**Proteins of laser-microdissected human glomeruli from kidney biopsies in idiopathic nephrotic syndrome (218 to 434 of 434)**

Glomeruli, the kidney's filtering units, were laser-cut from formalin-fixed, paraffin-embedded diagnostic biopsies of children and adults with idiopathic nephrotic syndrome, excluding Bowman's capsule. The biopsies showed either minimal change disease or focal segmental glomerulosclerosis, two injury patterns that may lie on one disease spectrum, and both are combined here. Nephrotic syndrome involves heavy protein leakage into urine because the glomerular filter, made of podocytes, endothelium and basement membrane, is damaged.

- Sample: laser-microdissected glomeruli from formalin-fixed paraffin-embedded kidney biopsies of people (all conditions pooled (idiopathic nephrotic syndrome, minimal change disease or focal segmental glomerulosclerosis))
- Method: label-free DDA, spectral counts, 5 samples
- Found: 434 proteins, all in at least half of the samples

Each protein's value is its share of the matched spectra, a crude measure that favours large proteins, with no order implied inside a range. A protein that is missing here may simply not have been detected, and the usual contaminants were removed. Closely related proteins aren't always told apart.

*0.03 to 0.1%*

| gene name | name |
| --- | --- |
| ABHD14B | Putative protein-lysine deacylase ABHD14B |
| ACTN1 | Alpha-actinin-1 |
| ACTR2 | Actin-related protein 2 |
| ACTR3 | Actin-related protein 3 |
| ALAD | Delta-aminolevulinic acid dehydratase |
| ALDOB | Fructose-bisphosphate aldolase B |
| ALOXE3 | Hydroperoxide isomerase ALOXE3 |
| AMBP | Protein AMBP |
| ANXA11 | Annexin A11 |
| ANXA4 | Annexin A4 |
| ANXA7 | Annexin A7 |
| AP2A2 | AP-2 complex subunit alpha-2 |
| AP2S1 | AP-2 complex subunit sigma |
| APCS | Serum amyloid P-component |
| APEH | Acylamino-acid-releasing enzyme |
| APOD | Apolipoprotein D |
| ARF1 | ADP-ribosylation factor 1 |
| ARHGDIA | Rho GDP-dissociation inhibitor 1 |
| ASS1 | Argininosuccinate synthase |
| ATP1A1 | Sodium/potassium-transporting ATPase subunit alpha-1 |
| ATP5F1C | ATP synthase F(1) complex subunit gamma, mitochondrial |
| C4BPA | C4b-binding protein alpha chain |
| CALD1 | Caldesmon |
| CALR | Calreticulin |
| CAP1 | Adenylyl cyclase-associated protein 1 |
| CAPNS1 | Calpain small subunit 1 |
| CAPZA2 | F-actin-capping protein subunit alpha-2 |
| CBR1 | Carbonyl reductase [NADPH] 1 |
| CFH | Complement factor H |
| CLTA | Clathrin light chain A |
| CLU | Clusterin |
| COPB2 | Coatomer subunit beta' |
| CORO1B | Coronin-1B |
| CP | Ceruloplasmin |
| CPA4 | Carboxypeptidase A4 |
| CPNE3 | Copine-3 |
| CRIP2 | Cysteine-rich protein 2 |
| CRYAB | Alpha-crystallin B chain |
| CST6 | Cystatin-M |
| CSTB | Cystatin-B |
| CTSA | Lysosomal protective protein |
| CYCS | Cytochrome c |
| DDC | Aromatic-L-amino-acid decarboxylase |
| DDOST | Dolichyl-diphosphooligosaccharide--protein glycosyltransferase 48 kDa subunit |
| DDX17 | Probable ATP-dependent RNA helicase DDX17 |
| DDX39B | Spliceosome RNA helicase DDX39B |
| DES | Desmin |
| DPYSL3 | Dihydropyrimidinase-related protein 3 |
| DSTN | Destrin |
| DYNC1H1 | Cytoplasmic dynein 1 heavy chain 1 |
| EEF1D | Elongation factor 1-delta |
| EEF1G | Elongation factor 1-gamma |
| FERMT2 | Fermitin family homolog 2 |
| FSCN1 | Fascin |
| FTH1 | Ferritin heavy chain |
| GANAB | Neutral alpha-glucosidase AB |
| GLO1 | Lactoylglutathione lyase |
| GLRX | Glutaredoxin-1 |
| GNAI2 | Guanine nucleotide-binding protein G(i) subunit alpha-2 |
| GNAS | Guanine nucleotide-binding protein G(s) subunit alpha isoforms short |
| GOT1 | Aspartate aminotransferase, cytoplasmic |
| GOT2 | Aspartate aminotransferase, mitochondrial |
| GSS | Glutathione synthetase |
| H1-10 | Histone H1.10 |
| H1-5 | Histone H1.5 |
| H2BC1 | Histone H2B type 1-A |
| H2BC26 | Histone H2B type 3-B |
| HARS1 | Histidine--tRNA ligase, cytoplasmic |
| HLA-DRB1 | HLA class II histocompatibility antigen, DRB1 beta chain |
| HMGB1 | High mobility group protein B1 |
| HNRNPA1 | Heterogeneous nuclear ribonucleoprotein A1 |
| HNRNPD | Heterogeneous nuclear ribonucleoprotein D0 |
| HNRNPH1 | Heterogeneous nuclear ribonucleoprotein H |
| HNRNPR | Heterogeneous nuclear ribonucleoprotein R |
| HPX | Hemopexin |
| HSD17B4 | Peroxisomal multifunctional enzyme type 2 |
| HSP90AB1 | Heat shock protein HSP 90-beta |
| HSPD1 | 60 kDa heat shock protein, mitochondrial |
| IGHG2 | Immunoglobulin heavy constant gamma 2 |
| IGKV3D-20 | Immunoglobulin kappa variable 3D-20 |
| IMPA2 | Inositol monophosphatase 2 |
| ITGA1 | Integrin alpha-1 |
| ITIH2 | Inter-alpha-trypsin inhibitor heavy chain H2 |
| KLK10 | Kallikrein-10 |
| KRT18 | Keratin, type I cytoskeletal 18 |
| KRT19 | Keratin, type I cytoskeletal 19 |
| LAMP2 | Lysosome-associated membrane glycoprotein 2 |
| LDHB | L-lactate dehydrogenase B chain |
| LGALS3 | Galectin-3 |
| MACROH2A1 | Core histone macro-H2A.1 |
| MDH1 | Malate dehydrogenase, cytoplasmic |
| MDH2 | Malate dehydrogenase, mitochondrial |
| MT-CO2 | Cytochrome c oxidase subunit 2 |
| MUCL1 | Mucin-like protein 1 |
| MYH10 | Myosin-10 |
| MYL9 | Myosin regulatory light polypeptide 9 |
| NCL | Nucleolin |
| NEBL | Nebulette |
| NID2 | Nidogen-2 |
| NONO | Non-POU domain-containing octamer-binding protein |
| NPHS1 | Nephrin |
| NPHS2 | Podocin |
| P0DOX2 | Immunoglobulin alpha-2 heavy chain |
| P0DOX8 | Immunoglobulin lambda-1 light chain |
| PARVA | Alpha-parvin |
| PCYOX1 | Prenylcysteine oxidase 1 |
| PDIA3 | Protein disulfide-isomerase A3 |
| PDLIM5 | PDZ and LIM domain protein 5 |
| PFN1 | Profilin-1 |
| PGAM1 | Phosphoglycerate mutase 1 |
| PGM2 | Phosphopentomutase |
| PHB2 | Prohibitin-2 |
| PIGR | Polymeric immunoglobulin receptor |
| PNP | Purine nucleoside phosphorylase |
| PPP1CA | Serine/threonine-protein phosphatase PP1-alpha catalytic subunit |
| PPP2R1A | Serine/threonine-protein phosphatase 2A 65 kDa regulatory subunit A alpha isoform |
| PRDX5 | Peroxiredoxin-5, mitochondrial |
| PSAP | Prosaposin |
| PSMA2 | Proteasome subunit alpha type-2 |
| PSMB6 | Proteasome subunit beta type-6 |
| PTMA | Prothymosin alpha |
| PURA | Transcriptional activator protein Pur-alpha |
| RAB10 | Ras-related protein Rab-10 |
| RAB11B | Ras-related protein Rab-11B |
| RAB1A | Ras-related protein Rab-1A |
| RAB5C | Ras-related protein Rab-5C |
| RAB6A | Ras-related protein Rab-6A |
| RAB7A | Ras-related protein Rab-7a |
| RAC1 | Ras-related C3 botulinum toxin substrate 1 |
| RAN | GTP-binding nuclear protein Ran |
| RNASE7 | Ribonuclease 7 |
| RPL11 | Large ribosomal subunit protein uL5 |
| RPL12 | Large ribosomal subunit protein uL11 |
| RPL18A | Large ribosomal subunit protein eL20 |
| RPL23 | Large ribosomal subunit protein uL14 |
| RPL24 | Large ribosomal subunit protein eL24 |
| RPL27 | Large ribosomal subunit protein eL27 |
| RPL3 | Large ribosomal subunit protein uL3 |
| RPL31 | Large ribosomal subunit protein eL31 |
| RPL35A | Large ribosomal subunit protein eL33 |
| RPL38 | Large ribosomal subunit protein eL38 |
| RPL4 | Large ribosomal subunit protein uL4 |
| RPL9 | Large ribosomal subunit protein uL6 |
| RPLP0 | Large ribosomal subunit protein uL10 |
| RPS13 | Small ribosomal subunit protein uS15 |
| RPS15A | Small ribosomal subunit protein uS8 |
| RPS16 | Small ribosomal subunit protein uS9 |
| RPS18 | Small ribosomal subunit protein uS13 |
| RPS3A | Small ribosomal subunit protein eS1 |
| RTN4 | Reticulon-4 |
| S100A10 | Protein S100-A10 |
| S100A11 | Protein S100-A11 |
| S100A16 | Protein S100-A16 |
| SBSPON | Somatomedin-B and thrombospondin type-1 domain-containing protein |
| SEPTIN11 | Septin-11 |
| SERPINB1 | Leukocyte elastase inhibitor |
| SERPINB13 | Serpin B13 |
| SERPINB8 | Serpin B8 |
| SLC25A5 | ADP/ATP translocase 2 |
| SLC44A2 | Choline transporter-like protein 2 |
| SLC4A1 | Band 3 anion transport protein |
| SNRPB | Small nuclear ribonucleoprotein-associated proteins B and B' |
| SNRPD3 | Small nuclear ribonucleoprotein Sm D3 |
| SOD1 | Superoxide dismutase [Cu-Zn] |
| SRSF1 | Serine/arginine-rich splicing factor 1 |
| SRSF2 | Serine/arginine-rich splicing factor 2 |
| SRSF6 | Serine/arginine-rich splicing factor 6 |
| SRSF7 | Serine/arginine-rich splicing factor 7 |
| STOM | Stomatin |
| STS | Steryl-sulfatase |
| STT3B | Dolichyl-diphosphooligosaccharide--protein glycosyltransferase subunit STT3B |
| SYPL1 | Synaptophysin-like protein 1 |
| TALDO1 | Transaldolase |
| TMSB4X | Thymosin beta-4 |
| TNS1 | Tensin-1 |
| TOLLIP | Toll-interacting protein |
| TPM1 | Tropomyosin alpha-1 chain |
| TPM3 | Tropomyosin alpha-3 chain |
| TPP1 | Tripeptidyl-peptidase 1 |
| TRA2B | Transformer-2 protein homolog beta |
| TUBB2B | Tubulin beta-2B chain |
| UBA1 | Ubiquitin-like modifier-activating enzyme 1 |
| VDAC1 | Non-selective voltage-gated ion channel VDAC1 |
| VPS35 | Vacuolar protein sorting-associated protein 35 |
| WDR1 | WD repeat-containing protein 1 |
| YWHAG | 14-3-3 protein gamma |
| YWHAQ | 14-3-3 protein theta |

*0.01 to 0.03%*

| gene | protein name |
| --- | --- |
| AK1 | Adenylate kinase isoenzyme 1 |
| ARPC3 | Actin-related protein 2/3 complex subunit 3 |
| CLIC5 | Chloride intracellular channel protein 5 |
| DPYS | Dihydropyrimidinase |
| ENPEP | Glutamyl aminopeptidase |
| FKBP1A | Peptidyl-prolyl cis-trans isomerase FKBP1A |
| H1-2 | Histone H1.2 |
| ILF2 | Interleukin enhancer-binding factor 2 |
| ITIH1 | Inter-alpha-trypsin inhibitor heavy chain H1 |
| MYLK | Myosin light chain kinase, smooth muscle |
| NIPSNAP3A | Protein NipSnap homolog 3A |
| NUTF2 | Nuclear transport factor 2 |
| PRCP | Lysosomal Pro-X carboxypeptidase |
| PSME1 | Proteasome activator complex subunit 1 |
| PSME2 | Proteasome activator complex subunit 2 |
| RHOA | Transforming protein RhoA |
| RPL10A | Large ribosomal subunit protein uL1 |
| RPL14 | Large ribosomal subunit protein eL14 |
| RPL23A | Large ribosomal subunit protein uL23 |
| RPL27A | Large ribosomal subunit protein uL15 |
| RPLP2 | Large ribosomal subunit protein P2 |
| RPS14 | Small ribosomal subunit protein uS11 |
| RPS19 | Small ribosomal subunit protein eS19 |
| RPS23 | Small ribosomal subunit protein uS12 |
| RRAS2 | Ras-related protein R-Ras2 |
| SEPTIN7 | Septin-7 |
| TMOD3 | Tropomodulin-3 |
| TNIK | TRAF2 and NCK-interacting protein kinase |
| WDR91 | WD repeat-containing protein 91 |
| ZNF185 | Zinc finger protein 185 |